11'-Carboxy-alpha-chromanol

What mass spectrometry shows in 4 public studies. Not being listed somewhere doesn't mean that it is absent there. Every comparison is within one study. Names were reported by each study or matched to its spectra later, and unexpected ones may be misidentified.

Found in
- larva (Danio rerio)  1 study
- fibroblasts (Homo sapiens)  1 study
- skeletal muscle (Mus musculus)  1 study
- soft tissue sarcoma (Mus musculus)  1 study
- bone marrow-derived macrophages (Mus musculus)  1 study